## 5569097 – Uncharacterized protein in Aedes aegypti

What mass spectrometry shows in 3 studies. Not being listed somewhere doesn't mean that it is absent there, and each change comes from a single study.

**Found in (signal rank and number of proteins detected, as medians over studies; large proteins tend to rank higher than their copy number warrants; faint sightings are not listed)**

• embryo (Aedes aegypti with Wolbachia pipientis)	#520 of 1000 (1 study)
• Aag-2 cells	#630 of 1400 (1 study)
• Aag-2 cells (Aedes aegypti with Chikungunya virus)	#660 of 1300 (1 study)
• testis (Aedes aegypti with Wolbachia pipientis)	#1000 of 2400 (1 study)
• midgut	#1200 of 2900 (1 study)